**SHC-transforming protein 1 (SHC1), Homo sapiens (entries 1 to 212 of 636)**

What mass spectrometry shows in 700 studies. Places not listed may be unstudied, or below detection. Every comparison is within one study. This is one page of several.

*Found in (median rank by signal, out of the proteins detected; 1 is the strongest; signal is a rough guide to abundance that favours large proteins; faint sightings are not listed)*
- NCI-H929 cells	rank 600 of 8500 (1 study)
- KM12C cells	rank 660 of 6800 (1 study)
- MD55A3 cells	rank 790 of 7700 (1 study)
- HUVEC-CS cells	rank 760 of 5900 (1 study)
- KM12SM cells	rank 840 of 6700 (1 study)
- Patu-T cells	rank 620 of 2800 (1 study)
- pancreatic cancer cells	rank 1100 of 6300 (3 studies, 880 to 2800)
- aortic smooth muscle cells	rank 1000 of 5300 (1 study)
- cancer cell lines	rank 1200 of 6900 (2 studies, 900 to 1500)
- QH cells	rank 910 of 3500 (1 study)
- trophectoderm-like cells	rank 1500 of 8600 (1 study)
- colon	rank 1200 of 4800 (3 studies, 880 to 3200)
- SCaBER cells	rank 1300 of 5400 (1 study)
- SNU-387 cells	rank 1500 of 6300 (2 studies, 770 to 2100)
- bone marrow mesenchymal stem cells	rank 1600 of 7100 (1 study)
- bronchial epithelial cells	rank 1400 of 5500 (1 study)
- MRC-5 cells (Homo sapiens with Simian adenovirus Y25 with Severe acute respiratory syndrome coronavirus 2)	rank 1500 of 5900 (1 study)
- giant cell tumor of bone cells	rank 1600 of 7000 (1 study)
- NCI-H23 cells	rank 1400 of 5400 (2 studies, 1100 to 1700)
- A2780 cells	rank 1600 of 7300 (3 studies, 1600 to 3100)
- JJN-3 cells	rank 1800 of 8400 (1 study)
- prostate tumor xenograft	rank 760 of 1500 (1 study)
- A-498 cells	rank 1700 of 7400 (1 study)
- DKFZ-BT40 cells	rank 1500 of 5600 (1 study)
- melanoma	rank 1700 of 7400 (2 studies, 1200 to 2300)
- KMS-34 cells	rank 1400 of 4700 (1 study)
- Panc 10.05 cells	rank 1500 of 5500 (1 study)
- MRC-5 cells	rank 1600 of 5900 (1 study)
- hTERT RPE-1 cells	rank 1700 of 7100 (3 studies, 1600 to 2200)
- DU145 cells	rank 1600 of 6200 (2 studies, 1500 to 1700)
- bronchial epithelial cells (Homo sapiens with Severe acute respiratory syndrome-related coronavirus)	rank 1500 of 5400 (1 study)
- 1321N1 cells	rank 2200 of 11000 (1 study)
- MCF7 and T47D cells	rank 1800 of 7400 (1 study)
- bronchoalveolar lavage fluid	rank 1500 of 4600 (1 study)
- HCCLM3 cells	rank 1700 of 5800 (1 study)
- LNCaP AI cells	rank 1800 of 6700 (1 study)
- BLM cells	rank 2000 of 7700 (1 study)
- cultured adipocytes	rank 1700 of 6000 (1 study)
- bronchial epithelial cells (Homo sapiens with Severe acute respiratory syndrome coronavirus 2)	rank 1600 of 5400 (1 study)
- cultured breast cell line	rank 1900 of 6900 (1 study)
- bone marrow plasma cells	rank 1800 of 5900 (1 study)
- MM.1S cells	rank 1700 of 5400 (6 studies, 1200 to 2800)
- MCF10A cells	rank 1800 of 6000 (8 studies, middle half 1600 to 2500)
- SUIT-2.028 cells	rank 960 of 1700 (1 study)
- NCI-H2030 cells	rank 1700 of 5600 (2 studies, 1700 to 1800)
- osteosarcoma cells	rank 2000 of 7100 (1 study)
- HFFF-TERT fibroblasts (Homo sapiens with human cytomegalovirus)	rank 1800 of 5800 (1 study)
- fibroblasts (Homo sapiens with Murine respirovirus)	rank 2000 of 7300 (1 study)
- BJ-5ta cells	rank 1900 of 6400 (1 study)
- lentoid bodies	rank 2200 of 8700 (1 study)
- SNU-423 cells	rank 1900 of 6600 (1 study)
- ES-2 cells	rank 1700 of 4800 (1 study)
- pancreatic cancer cell lines	rank 1400 of 3500 (1 study)
- subcutaneous adipose tissue	rank 1600 of 4800 (2 studies, 600 to 2700)
- HK-2 cells	rank 1600 of 4600 (2 studies, 1100 to 2200)
- RPMI-8226 cells	rank 1900 of 6200 (2 studies, 1300 to 2500)
- OVSAHO cells	rank 1700 of 5000 (1 study)
- lung	rank 2300 of 8800 (3 studies, 2200 to 4000)
- EA.hy926 cells	rank 2200 of 7900 (2 studies, 1700 to 2700)
- NCI-H1568 cells	rank 2100 of 7200 (1 study)
- dermal lymphatic endothelial cells	rank 1700 of 4600 (1 study)
- mesangial cells	rank 2100 of 6800 (1 study)
- BT-20 cells	rank 2000 of 6000 (2 studies)
- SGBS preadipocytes	rank 1300 of 2600 (1 study)
- PSN1 cells	rank 2400 of 8900 (1 study)
- MIA PaCa-2 cells	rank 2000 of 6100 (9 studies, middle half 1800 to 2400)
- Hep3B2.1-7 cells	rank 2100 of 6600 (1 study)
- soleus muscle	rank 2000 of 5800 (1 study)
- SaOS-2 cells	rank 2200 of 7000 (1 study)
- A549 cells (Homo sapiens with Simian adenovirus Y25 with Severe acute respiratory syndrome coronavirus 2)	rank 2100 of 6400 (1 study)
- liver endothelial cells	rank 2400 of 8400 (1 study)
- SiHa cells (Homo sapiens with Human papillomavirus type 16)	rank 1600 of 3900 (1 study)
- A673 cells	rank 2000 of 5900 (2 studies, 1300 to 2800)
- KURAMOCHI cells	rank 1900 of 5100 (1 study)
- SNU-C5 cells (Homo sapiens with Escherichia coli)	rank 2500 of 9100 (1 study)
- AsPC-1 cells	rank 1900 of 5300 (2 studies, 1500 to 2300)
- THP-1 cells (Homo sapiens with Mycobacterium marinum)	rank 1500 of 3100 (1 study)
- blood outgrowth endothelial cells	rank 2500 of 8300 (1 study)
- 786-O cells	rank 1100 of 1600 (1 study)
- SH-SY5Y cells	rank 2400 of 7500 (9 studies, middle half 2300 to 3500)
- 1BR3-hTERT cells	rank 2300 of 7400 (1 study)
- BT-549 cells	rank 2100 of 5900 (4 studies, 1400 to 2500)
- PL-21 cells	rank 2100 of 5700 (1 study)
- HBEC3-KT cells	rank 1900 of 4600 (1 study)
- skeletal muscle fibers	rank 1400 of 2800 (2 studies, 780 to 2100)
- AMO-1 cells	rank 1400 of 2600 (1 study)
- ovarian clear cell carcinoma cells	rank 2100 of 6100 (1 study)
- fibroblasts (Homo sapiens with human cytomegalovirus)	rank 2200 of 6600 (1 study)
- T24 cells	rank 2400 of 7700 (2 studies, 2200 to 2600)
- brain endothelial cells	rank 2500 of 8500 (1 study)
- urothelial cells	rank 2400 of 7500 (1 study)
- breast tumor	rank 1900 of 4600 (3 studies, 1200 to 3300)
- dental pulp stem cells	rank 1800 of 4400 (1 study)
- SNU-C5 cells	rank 2500 of 8000 (1 study)
- CaOV3 cells	rank 2000 of 5000 (1 study)
- Huh7 cells (Homo sapiens with SARS coronavirus)	rank 2200 of 6500 (1 study)
- lung endothelial cells	rank 2600 of 8500 (1 study)
- SK-BR-3 cells	rank 2100 of 5600 (3 studies, 1600 to 3700)
- kidney endothelial cells	rank 2600 of 8500 (1 study)
- DKFZ-BT66 cells	rank 2100 of 5700 (1 study)
- iPSC-derived myoblasts	rank 2100 of 5700 (1 study)
- HFFF2 cells	rank 2300 of 6700 (1 study)
- cardiac endothelial cells	rank 2600 of 8400 (1 study)
- skeletal muscle	rank 2000 of 5100 (1 study)
- endothelial colony forming cells	rank 2600 of 8300 (1 study)
- pericytes	rank 2300 of 6500 (1 study)
- SK-N-BE(2) cells	rank 2400 of 6800 (2 studies, 2100 to 2700)
- urothelial cells (Homo sapiens with BK polyomavirus)	rank 2500 of 7500 (1 study)
- osteoblasts	rank 2400 of 7100 (1 study)
- U2OS cells	rank 2300 of 6400 (15 studies, middle half 1900 to 2500)
- A549-ACE2 cells (Homo sapiens with Severe acute respiratory syndrome-related coronavirus)	rank 2200 of 5700 (1 study)
- N/TERT keratinocytes	rank 2000 of 4700 (1 study)
- bone marrow mesenchymal progenitor cells	rank 1700 of 3500 (1 study)
- HLE-B3 cells	rank 2000 of 4600 (1 study)
- colorectal cancer organoids	rank 2300 of 6300 (2 studies, 1700 to 3000)
- WM-266-4 cells	rank 1400 of 2500 (1 study)
- aortic endothelial cells	rank 2700 of 8600 (1 study)
- UPMM2 cells	rank 1600 of 3000 (1 study)
- pericytes (Homo sapiens with Severe acute respiratory syndrome coronavirus 2)	rank 2400 of 6500 (1 study)
- U1 cells (Homo sapiens with Human immunodeficiency virus 1)	rank 2400 of 6400 (1 study)
- A375 cells	rank 2300 of 6000 (12 studies, middle half 2000 to 2700)
- BT40 cells	rank 2000 of 4600 (1 study)
- Hs 578T cells	rank 2200 of 5500 (1 study)
- dermal microvascular endothelial cells	rank 2400 of 6700 (2 studies, 1900 to 3000)
- jejunal enteroids	rank 2500 of 6700 (1 study)
- cervical squamous cell carcinoma cells	rank 2400 of 6300 (1 study)
- H1299 cells	rank 2600 of 7300 (3 studies, 1400 to 2900)
- pericytes (Homo sapiens with Human immunodeficiency virus 1 with Severe acute respiratory syndrome coronavirus 2)	rank 2500 of 6500 (1 study)
- A549 cells (Homo sapiens with Severe acute respiratory syndrome coronavirus 2)	rank 2400 of 6000 (2 studies, 2000 to 2700)
- foreskin fibroblasts	rank 2600 of 7200 (1 study)
- U-87 MG cells	rank 2700 of 7900 (2 studies, 2600 to 2800)
- Ewing sarcoma cells	rank 2600 of 7300 (1 study)
- RKO cells	rank 2400 of 5900 (7 studies, 1200 to 3100)
- jejunal mucosa	rank 2500 of 6400 (1 study)
- A549 cells	rank 2600 of 7100 (20 studies, middle half 2200 to 3000)
- iPSC-derived macrophages	rank 2900 of 9100 (1 study)
- LS180 cells	rank 3200 of 11000 (1 study)
- A549-hACE2 cells (Homo sapiens with Severe acute respiratory syndrome coronavirus 2)	rank 2500 of 6700 (1 study)
- OECM-1 cells	rank 2500 of 6700 (1 study)
- bone marrow mesenchymal stromal cells	rank 2400 of 5800 (1 study)
- VL-17A cells	rank 2400 of 6100 (1 study)
- A549-hACE2 cells	rank 2500 of 6700 (1 study)
- synovial fibroblasts	rank 2400 of 6000 (1 study)
- VCaP cells	rank 2500 of 6300 (2 studies, 1800 to 3100)
- iPSC-derived astrocytes	rank 2600 of 6900 (3 studies, 1600 to 4600)
- iPSC-derived astrocytes (Homo sapiens with JC polyomavirus)	rank 2700 of 7600 (1 study)
- skin fibroblasts	rank 2100 of 4400 (7 studies, 1400 to 2900)
- SK-N-SH cells (Homo sapiens with Severe acute respiratory syndrome coronavirus 2)	rank 2100 of 4600 (1 study)
- neutrophils	rank 1600 of 2500 (1 study)
- Panc-1 cells	rank 2500 of 6600 (5 studies, 1800 to 3100)
- cultured cancer cells	rank 2900 of 8300 (1 study)
- RPE1 cells	rank 1900 of 3800 (4 studies, 1600 to 2800)
- SK-MEL-28 cells	rank 3300 of 11000 (1 study)
- IGROV1 cells	rank 2300 of 5200 (1 study)
- A549-ACE2 cells (Homo sapiens with Severe acute respiratory syndrome coronavirus 2)	rank 2500 of 6000 (2 studies, 2200 to 2700)
- SCC13 cells	rank 2100 of 4400 (1 study)
- SK-MEL-147 cells	rank 2800 of 8000 (1 study)
- mesenchymal stem cells	rank 2500 of 6300 (3 studies, 1900 to 3200)
- colon goblet cells	rank 2600 of 6800 (1 study)
- OCI-AML5 cells	rank 2400 of 5900 (1 study)
- brain microvascular endothelial cells	rank 2200 of 4900 (5 studies, 1800 to 2900)
- SW1990 cells	rank 2700 of 7000 (1 study)
- trophectoderm stem cells	rank 1800 of 3000 (1 study)
- K562 cells	rank 2700 of 6900 (16 studies, middle half 2400 to 3100)
- HMy2.C1R cells	rank 2800 of 7700 (1 study)
- CD4+CCR6+ T cells	rank 2300 of 5000 (1 study)
- jejunal enterocytes	rank 2500 of 6200 (1 study)
- 22Rv1 cells	rank 2400 of 5600 (6 studies, 1100 to 4300)
- WM239A cells	rank 2700 of 7200 (1 study)
- organotypic epidermis	rank 2700 of 6700 (1 study)
- NT2-D1 cells	rank 2300 of 4800 (1 study)
- valve interstitial cells	rank 2800 of 7600 (1 study)
- AC16 cells (Homo sapiens with Severe acute respiratory syndrome coronavirus 2)	rank 2200 of 4400 (1 study)
- skeletal muscle myotubes	rank 1900 of 3400 (2 studies, 1700 to 2100)
- OCI-AML3 cells	rank 2200 of 4300 (3 studies, 1700 to 2200)
- HFF-1 cells	rank 2800 of 7200 (2 studies, 2600 to 3000)
- U251 cells	rank 2400 of 5400 (3 studies, 1900 to 2600)
- BxPC-3 cells	rank 1900 of 3400 (2 studies, 1800 to 2000)
- NALM-6 cells	rank 3000 of 8100 (1 study)
- dermal fibroblasts	rank 2500 of 5700 (6 studies, 1300 to 3400)
- endothelial cells	rank 2200 of 4300 (1 study)
- skin organoid epidermis	rank 2800 of 7100 (1 study)
- HaCaT cells	rank 2500 of 5800 (5 studies, 1500 to 3300)
- colorectal tumor	rank 2600 of 6100 (3 studies, 1200 to 3700)
- A549 cells (Homo sapiens with Influenza A virus)	rank 3100 of 8600 (3 studies, 2600 to 3600)
- SK-N-SH cells (Homo sapiens with West Nile virus)	rank 1900 of 3200 (1 study)
- tumor pericytes	rank 2500 of 5600 (1 study)
- AC16 cells	rank 2700 of 6500 (2 studies, 2500 to 2800)
- luminal progenitor cells	rank 2600 of 5800 (1 study)
- kidney tubular epithelial cells	rank 3200 of 9200 (1 study)
- SK-N-SH cells (Homo sapiens with Japanese encephalitis virus)	rank 1900 of 3200 (1 study)
- HUVEC	rank 2700 of 6500 (5 studies, 2000 to 3400)
- HT-1080 cells	rank 3000 of 8200 (3 studies, 2600 to 3500)
- SIG-M5 cells	rank 2600 of 5800 (1 study)
- meibomian gland carcinoma cells	rank 2100 of 3800 (1 study)
- JHOC-5 cells	rank 2800 of 6900 (2 studies, 2300 to 3200)
- H460 cells	rank 2300 of 4800 (2 studies, 2000 to 2600)
- Hs 766T cells	rank 1800 of 2700 (1 study)
- cholangiocytes	rank 2900 of 7500 (1 study)
- cancer-associated fibroblasts	rank 2800 of 6700 (2 studies, 1400 to 4100)
- SK-N-BE(2)-C cells	rank 2300 of 4700 (1 study)
- fibroblasts	rank 2800 of 6800 (5 studies, 2000 to 4800)
- OV81.2 cells	rank 2900 of 7200 (1 study)
- UPMD2 cells	rank 1900 of 3200 (1 study)
- A549-ACE2 cells	rank 2600 of 6000 (2 studies, 2400 to 2900)
- HGEK-16 gingival keratinocytes (Homo sapiens with Aggregatibacter aphrophilus)	rank 2000 of 3300 (1 study)
- 2-cell embryo	rank 2700 of 6100 (1 study)
- SW1463 cells	rank 3200 of 8600 (1 study)
- WPMY-1 cells	rank 1900 of 3100 (1 study)
- UT-7 cells	rank 2600 of 5900 (1 study)
- glioblastoma cells	rank 3200 of 8700 (2 studies, 2900 to 3500)
- iPSC-derived endothelial cells	rank 2800 of 6700 (1 study)